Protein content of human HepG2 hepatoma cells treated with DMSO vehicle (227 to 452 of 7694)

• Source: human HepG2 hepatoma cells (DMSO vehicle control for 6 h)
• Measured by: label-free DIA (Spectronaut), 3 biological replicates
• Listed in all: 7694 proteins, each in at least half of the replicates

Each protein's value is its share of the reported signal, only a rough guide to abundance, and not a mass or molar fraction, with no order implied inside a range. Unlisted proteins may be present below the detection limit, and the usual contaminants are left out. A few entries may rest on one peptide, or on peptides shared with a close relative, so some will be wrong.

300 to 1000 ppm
ABAT; ACADM; ACADSB; ACAT1; ACP1; ACSF2; ADH5; AGMAT; AHNAK; AHSA1; AK3; AKR1A1; AKR1B1; AKR1C2; ALDH4A1; ALDH7A1; ALDOC; ALYREF; ANP32A.
ANP32B; ANXA4; ANXA6; APEX1; APMAP; APRT; ARCN1; ARF1; ARF4; ARHGDIA; ARPC4; ATP5F1C; ATP5ME; ATP5MG; ATP5PO; BAZ1A; BSG; CAP1; CAPZA1.
CAPZB; CAT; CCT2; CCT4; CCT7; CKAP4; CNDP2; CNP; COPA; CPNE1; CSE1L; CTNNB1; CYCS; DARS1; DCK; DDX17; DDX21; DEK; DHCR24.
DHCR7; DHX9; DNAJC3; ECHS1; EIF2S1; EIF4A1; EIF4A3; EIF4B; EIF4H; EIF6; ELAVL1; EML4; ESD; ETFB; EWSR1; FDFT1; FDXR; FEN1; FKBP3.
FLNB; G6PD; GALK1; GALM; GANAB; GDI2; GFPT1; GOT1; GOT2; GPC3; GPI; GSR; GSTA1; H2AC21; HADH; HADHA; HDLBP; HMGA1; HMGB2.
HMGB3; HMGCS1; HNRNPDL; HSD17B4; HYOU1; IGF2BP3; ILF2; ILF3; IMPDH2; JPT2; KPNB1; LAP3; LASP1; LMAN1; LMNB1; LMNB2; LRBA; LRPPRC; MAPK1.
MOGS; MT-CO2; MTTP; NACA; NANS; NHERF1; NUDC; OAT; OLA1; PA2G4; PAH; PAICS; PARK7; PCK2; PCYT2; PDHA1; PDLIM1; PEPD; PGM1.
PHB2; POLD1; PPIF; PPP2CB; PPP2R1A; PRDX5; PRKDC; PSMA1; PSMA4; PSMA6; PSMA7; PSMB2; PSMB6; PSMC4; PSME1; PSME2; PTMA; PYCR1; QPRT.
RAB11B; RAB7A; RALY; RBBP4; RBMX; RDX; RPL10; RPL18A; RPL19; RPL21; RPL28; RPL30; RPL35; RPL35A; RPL36A; RPL38; RPL5; RPL9; RPN2.
RPS11; RPS12; RPS21; RPS24; RPS5; RTN4; SAR1B; SARNP; SCD; SEC23A; SEC31A; SEC61B; SEPTIN9; SERBP1; SET; SF3B1; SF3B2; SFPQ; SLC25A1.
SLC25A3; SLC2A1; SLC39A14; SLC3A2; SND1; SNRNP70; SNRPB; SNRPD2; SNRPD3; SORD; SRP14; SRP9; SRSF1; SRSF2; SSB; SSR1; SSR4; ST13; STIP1.
STT3A; SULT2A1; TMPO; TOP1; TRAP1; TRIM28; U2SURP; UBA1; UBE2N; UBE2V1; UQCRC1; VAPA; VAT1; VTA1; WDR1; YWHAG; YWHAZ.